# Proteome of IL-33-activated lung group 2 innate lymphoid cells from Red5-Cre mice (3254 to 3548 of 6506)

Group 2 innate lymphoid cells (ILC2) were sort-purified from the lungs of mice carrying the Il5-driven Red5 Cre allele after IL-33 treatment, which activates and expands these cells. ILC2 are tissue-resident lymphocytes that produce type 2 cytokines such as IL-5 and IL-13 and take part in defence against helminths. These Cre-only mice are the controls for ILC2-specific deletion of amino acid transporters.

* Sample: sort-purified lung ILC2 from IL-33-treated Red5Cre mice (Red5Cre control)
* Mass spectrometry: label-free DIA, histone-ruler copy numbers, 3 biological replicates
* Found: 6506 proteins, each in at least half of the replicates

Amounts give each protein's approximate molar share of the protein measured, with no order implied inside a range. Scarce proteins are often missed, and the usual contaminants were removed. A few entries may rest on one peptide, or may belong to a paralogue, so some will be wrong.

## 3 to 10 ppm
Symbol,Description
Acadsb,"Short/branched chain specific acyl-CoA dehydrogenase, mitochondrial"
Anapc5,Anaphase-promoting complex subunit 5
Clp1,Polyribonucleotide 5'-hydroxyl-kinase Clp1
Cttn,Src substrate cortactin
Eef1akmt2,EEF1A lysine methyltransferase 2
Exoc5,Exocyst complex component 5
Gnl1,Guanine nucleotide-binding protein-like 1
Ints5,Integrator complex subunit 5
Ncapg2,Condensin-2 complex subunit G2
Nedd4,E3 ubiquitin-protein ligase NEDD4
Rabggta,Geranylgeranyl transferase type-2 subunit alpha
Rbm26,RNA-binding protein 26
Rbm5,RNA-binding protein 5
Rdh14,Retinol dehydrogenase 14
Rnf7,RING-box protein 2
Sap30,Histone deacetylase complex subunit SAP30
Sel1l,Protein sel-1 homolog 1
Ttc33,Tetratricopeptide repeat protein 33
Vps26c,Vacuolar protein sorting-associated protein 26C
Xpo4,Exportin-4

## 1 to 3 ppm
Symbol,Name
Aagab,Alpha- and gamma-adaptin-binding protein p34
Aasdhppt,L-aminoadipate-semialdehyde dehydrogenase-phosphopantetheinyl transferase
Abhd16a,Phosphatidylserine lipase ABHD16A
Abt1,Activator of basal transcription 1
Acaca,Acetyl-CoA carboxylase 1
Acsf3,"Malonate--CoA ligase ACSF3, mitochondrial"
Acy1,Aminoacylase-1
Alox15,Polyunsaturated fatty acid lipoxygenase ALOX15
Anapc7,Anaphase-promoting complex subunit 7
Ap1s3,AP-1 complex subunit sigma-3
Araf,Serine/threonine-protein kinase A-Raf
Arb2a,Cotranscriptional regulator ARB2A
Arhgap27,Rho GTPase-activating protein 27
Arln,Sarcoplasmic/endoplasmic reticulum calcium ATPase regulator ARLN
Armt1,Damage-control phosphatase ARMT1
Atad2,ATPase family AAA domain-containing protein 2
Atad2b,"ATPase family, AAA domain-containing 2B"
Atg4b,Cysteine protease ATG4B
Atpaf2,ATP synthase mitochondrial F1 complex assembly factor 2
Aven,Cell death regulator Aven
Babam1,BRISC and BRCA1-A complex member 1
Bcl2,Apoptosis regulator Bcl-2
Bin3,Bridging integrator 3
Bpgm,Bisphosphoglycerate mutase
Btaf1,B-TFIID TATA-box-binding protein-associated factor 1
Card11,Caspase recruitment domain-containing protein 11
Cavin2,Caveolae-associated protein 2
Ccdc134,Coiled-coil domain-containing protein 134
Ccdc93,Coiled-coil domain-containing protein 93
Ccs,Copper chaperone for superoxide dismutase
Cd36,Platelet glycoprotein 4
Cd3g,T-cell surface glycoprotein CD3 gamma chain
Cdc123,Translation initiation factor eIF2 assembly protein
Cgas,Cyclic GMP-AMP synthase
Champ1,Chromosome alignment-maintaining phosphoprotein 1
Chkb,Choline/ethanolamine kinase
Chm,Rab proteins geranylgeranyltransferase component A 1
Chmp3,Charged multivesicular body protein 3
Churc1,Protein Churchill
Ciao2a,Cytosolic iron-sulfur assembly component 2A
Clip1,CAP-Gly domain-containing linker protein 1
Cluh,Clustered mitochondria protein homolog
Cmss1,Protein CMSS1
Cnot10,CCR4-NOT transcription complex subunit 10
Cnot2,CCR4-NOT transcription complex subunit 2
Coa5,Cytochrome c oxidase assembly factor 5
Commd6,COMM domain-containing protein 6
Commd9,COMM domain-containing protein 9
Cript,Cysteine-rich PDZ-binding protein
Crtc3,CREB-regulated transcription coactivator 3
Cryzl1,Quinone oxidoreductase-like protein 1
Cuta,Protein CutA
Cwc15,Spliceosome-associated protein CWC15 homolog
Cyba,Cytochrome b-245 light chain
Dapp1,Dual adapter for phosphotyrosine and 3-phosphotyrosine and 3-phosphoinositide
Ddx24,ATP-dependent RNA helicase DDX24
Ddx31,ATP-dependent DNA helicase DDX31
Ddx50,ATP-dependent RNA helicase DDX50
Ddx56,Probable ATP-dependent RNA helicase DDX56
Dennd10,DENN domain-containing protein 10
Dhx30,ATP-dependent RNA helicase DHX30
Dip2b,Disco-interacting protein 2 homolog B
Eeig1,Early estrogen-induced gene 1 protein
Efl1,Elongation factor-like GTPase 1
Ehd2,EH domain-containing protein 2
Eif1b,Eukaryotic translation initiation factor 1b
Eif2ak2,"Interferon-induced, double-stranded RNA-activated protein kinase"
Eif4g3,Eukaryotic translation initiation factor 4 gamma 3
Elof1,Transcription elongation factor 1 homolog
Elovl1,Very long chain fatty acid elongase 1
Elp2,Elongator complex protein 2
Eogt,EGF domain-specific O-linked N-acetylglucosamine transferase
Ercc6l,DNA excision repair protein ERCC-6-like
Erg28,Ergosterol biosynthetic protein 28 homolog
Ergic2,Endoplasmic reticulum-Golgi intermediate compartment protein 2
Erlin1,Erlin-1
Evi2b,Protein EVI2B
Exoc3,Exocyst complex component 3
Exoc4,Exocyst complex component 4
Fam184b,Protein FAM184B
Fcho1,F-BAR domain only protein 1
Fhl3,Four and a half LIM domains protein 3
Fibp,Acidic fibroblast growth factor intracellular-binding protein
Fryl,FRY-like transcription coactivator
Fto,Alpha-ketoglutarate-dependent dioxygenase FTO
Fundc1,FUN14 domain-containing protein 1
Galns,N-acetylgalactosamine-6-sulfatase
Galnt12,Polypeptide N-acetylgalactosaminyltransferase 12
Gga1,ADP-ribosylation factor-binding protein GGA1
Ggct,Gamma-glutamylcyclotransferase
Ggps1,Geranylgeranyl pyrophosphate synthase
Ghitm,Growth hormone-inducible transmembrane protein
Gins2,DNA replication complex GINS protein PSF2
Gipc1,PDZ domain-containing protein GIPC1
Gk,Glycerol kinase
Gla,Alpha-galactosidase A
Gmeb2,Glucocorticoid modulatory element-binding protein 2
Golga7,Golgin subfamily A member 7
Golph3l,Golgi phosphoprotein 3-like
Gpalpp1,GPALPP motifs-containing protein 1
Gphn,Gephyrin
Gss,Glutathione synthetase
Gstz1,Maleylacetoacetate isomerase
Gtf2e1,General transcription factor IIE subunit 1
Gtf2h3,General transcription factor IIH subunit 3
Gtf3c4,General transcription factor 3C polypeptide 4
Gtf3c5,General transcription factor 3C polypeptide 5
H2-Q8,"H-2 class I histocompatibility antigen, Q8 alpha chain"
Hemk2,Methyltransferase HEMK2
Hip1,Huntingtin-interacting protein 1
Hscb,Iron-sulfur cluster co-chaperone protein HscB
Hsd17b7,3-keto-steroid reductase/17-beta-hydroxysteroid dehydrogenase 7
Hspa13,Heat shock 70 kDa protein 13
Hus1,Checkpoint protein HUS1
Ift25,Intraflagellar transport protein 25 homolog
Il7r,Interleukin-7 receptor subunit alpha
Ints6,Integrator complex subunit 6
Ints8,Integrator complex subunit 8
Itpr1,"Inositol 1,4,5-trisphosphate-gated calcium channel ITPR1"
Kdm3b,Lysine-specific demethylase 3B
Kif4,Chromosome-associated kinesin KIF4
Klhdc4,Kelch domain-containing protein 4
Kpna6,Importin subunit alpha-7
Lage3,EKC/KEOPS complex subunit Lage3
Lamc1,Laminin subunit gamma-1
Larp4b,La-related protein 4B
Ldah,Lipid droplet-associated hydrolase
Lemd2,LEM domain-containing protein 2
Lemd3,Inner nuclear membrane protein Man1
Leo1,RNA polymerase-associated protein LEO1
Llph,Protein LLP homolog
Lrrfip2,Leucine-rich repeat flightless-interacting protein 2
Lsm1,U6 snRNA-associated Sm-like protein LSm1
Man2c1,Alpha-mannosidase 2C1
Mccc1,"Methylcrotonoyl-CoA carboxylase subunit alpha, mitochondrial"
Med20,Mediator of RNA polymerase II transcription subunit 20
Meis1,Homeobox protein Meis1
Men1,Menin
Mgat2,"Alpha-1,6-mannosyl-glycoprotein 2-beta-N-acetylglucosaminyltransferase"
Mier1,Mesoderm induction early response protein 1
Mnat1,CDK-activating kinase assembly factor MAT1
Mon2,Protein MON2 homolog
Mov10,Putative helicase MOV-10
Mrgbp,MRG/MORF4L-binding protein
Mrpl2,Large ribosomal subunit protein uL2m
Mrpl3,Large ribosomal subunit protein uL3m
Mrpl52,Large ribosomal subunit protein mL52
Mrps11,Small ribosomal subunit protein uS11m
Mrps25,Small ribosomal subunit protein mS25
Mrps5,Small ribosomal subunit protein uS5m
mt-Nd2,NADH-ubiquinone oxidoreductase chain 2
Mtpap,"Poly(A) RNA polymerase, mitochondrial"
Myl1,"Myosin light chain 1/3, skeletal muscle isoform"
Myo9b,Unconventional myosin-IXb
Nck2,Cytoplasmic protein NCK2
Ndc1,Nucleoporin NDC1
Ndufaf3,NADH dehydrogenase [ubiquinone] 1 alpha subcomplex assembly factor 3
Nemf,Ribosome quality control complex subunit NEMF
Ngly1,Peptide-N(4)-(N-acetyl-beta-glucosaminyl)asparagine amidase
Noc2l,Nucleolar complex protein 2 homolog
Noc4l,Nucleolar complex protein 4 homolog
Nr2c2,Nuclear receptor subfamily 2 group C member 2
Nsa2,Ribosome biogenesis protein NSA2 homolog
Nt5c2,Cytosolic purine 5'-nucleotidase
Ntaq1,Protein N-terminal glutamine amidohydrolase
Nup188,Nucleoporin NUP188
Oas3,2'-5'-oligoadenylate synthase 3
Opa3,Optic atrophy 3 protein homolog
Orc4,Origin recognition complex subunit 4
Parp14,Protein mono-ADP-ribosyltransferase PARP14
Parp2,Poly [ADP-ribose] polymerase 2
Pcyt2,Ethanolamine-phosphate cytidylyltransferase
Pde6d,"Retinal rod rhodopsin-sensitive cGMP 3',5'-cyclic phosphodiesterase subunit delta"
Pex16,Peroxisomal membrane protein PEX16
Pex6,Peroxisomal ATPase PEX6
Pfdn1,Prefoldin subunit 1
Pi4ka,Phosphatidylinositol 4-kinase alpha
Pik3r4,Phosphoinositide 3-kinase regulatory subunit 4
Pitpnm1,Membrane-associated phosphatidylinositol transfer protein 1
Plcb3,"1-phosphatidylinositol 4,5-bisphosphate phosphodiesterase beta-3"
Plcb4,"1-phosphatidylinositol 4,5-bisphosphate phosphodiesterase"
Pmf1,Polyamine-modulated factor 1
Polr2j,DNA-directed RNA polymerase II subunit RPB11
Ppan,Suppressor of SWI4 1 homolog
Ppp1r11,E3 ubiquitin-protein ligase PPP1R11
Pptc7,Protein phosphatase PTC7 homolog
Prkcq,Protein kinase C theta type
Prkrip1,PRKR-interacting protein 1
Prl7c1,Prolactin-7C1
Psap,Prosaposin
Pum2,Pumilio homolog 2
Pwp2,Periodic tryptophan protein 2 homolog
Qrich1,Transcriptional regulator QRICH1
Qtrt1,Queuine tRNA-ribosyltransferase catalytic subunit 1
Qtrt2,Queuine tRNA-ribosyltransferase accessory subunit 2
Rab3gap2,Rab3 GTPase-activating protein non-catalytic subunit
Ranbp9,Ran-binding protein 9
Rap2b,Ras-related protein Rap-2b
Rars2,"Probable arginine--tRNA ligase, mitochondrial"
Rbm34,RNA-binding protein 34
Rbpms,RNA-binding protein with multiple splicing
Recql,ATP-dependent DNA helicase Q1
Reep5,Receptor expression-enhancing protein 5
Rgcc,Regulator of cell cycle RGCC
Rhot1,Mitochondrial Rho GTPase 1
Ripor2,Rho family-interacting cell polarization regulator 2
Rnf2,E3 ubiquitin-protein ligase RING2
Rpf1,Ribosome production factor 1
Rprd2,Regulation of nuclear pre-mRNA domain-containing protein 2
Rsrc1,Serine/Arginine-related protein 53
Rtf2,Replication termination factor 2
Rttn,Rotatin
S100a8,Protein S100-A8
Safb2,Scaffold attachment factor B2
Scyl2,SCY1-like protein 2
Sdf2,Stromal cell-derived factor 2
Shtn1,Shootin-1
Sla,Src-like-adapter
Slain2,SLAIN motif-containing protein 2
Slc16a3,Monocarboxylate transporter 4
Slc25a17,Peroxisomal membrane protein PMP34
Smad3,Mothers against decapentaplegic homolog 3
Smdt1,"Essential MCU regulator, mitochondrial"
Smpdl3a,Cyclic GMP-AMP phosphodiesterase SMPDL3A
Smyd5,Protein-lysine N-trimethyltransferase SMYD5
Srbd1,S1 RNA-binding domain-containing protein 1
Ssbp4,Single stranded DNA-binding protein 4
Strn4,Striatin-4
Stub1,E3 ubiquitin-protein ligase CHIP
Stx4,Syntaxin-4
Stx8,Syntaxin-8
Stxbp3,Syntaxin-binding protein 3
Sugp1,SURP and G-patch domain-containing protein 1
Sytl1,Synaptotagmin-like protein 1
Tab1,TGF-beta-activated kinase 1 and MAP3K7-binding protein 1
Tango2,Transport and Golgi organization 2 homolog
Tapt1,Transmembrane anterior posterior transformation protein 1
Tbc1d17,TBC1 domain family member 17
Tbk1,Serine/threonine-protein kinase TBK1
Tecpr1,Tectonin beta-propeller repeat-containing protein 1
Tex30,Testis-expressed protein 30
Tia1,Cytotoxic granule associated RNA binding protein TIA1
Tma16,Translation machinery-associated protein 16
Tmem214,Transmembrane protein 214
Tmem97,Sigma intracellular receptor 2
Tnni3,"Troponin I, cardiac muscle"
Tox4,TOX high mobility group box family member 4
Tppp,Tubulin polymerization-promoting protein
Trappc2,Trafficking protein particle complex subunit 2
Trim5,Tripartite motif-containing 5
Trrap,Transformation/transcription domain-associated protein
Tsen34,tRNA-splicing endonuclease subunit Sen34
Ttc5,Tetratricopeptide repeat protein 5
Ttc9c,Tetratricopeptide repeat protein 9C
Tubb3,Tubulin beta-3 chain
Ubp1,Upstream-binding protein 1
Ubr7,Putative E3 ubiquitin-protein ligase UBR7
Uck2,Uridine-cytidine kinase 2
Ufsp2,Ufm1-specific protease 2
Uhrf1,E3 ubiquitin-protein ligase UHRF1
Uprt,Uracil phosphoribosyltransferase homolog
Usp19,Ubiquitin carboxyl-terminal hydrolase 19
Vmp1,Vacuole membrane protein 1
Vps72,Vacuolar protein sorting-associated protein 72 homolog
Wasl,Actin nucleation-promoting factor WASL
Wdr48,WD repeat-containing protein 48
Wdr6,tRNA (34-2'-O)-methyltransferase regulator WDR6
Yaf2,YY1-associated factor 2
Yju2,Splicing factor YJU2
Ythdf1,YTH domain-containing family protein 1
Ythdf2,YTH domain-containing family protein 2
Zgpat,Zinc finger CCCH-type with G patch domain-containing protein
Znf148,Zinc finger protein 148
Znf512,Zinc finger protein 512
Znf638,Zinc finger protein 638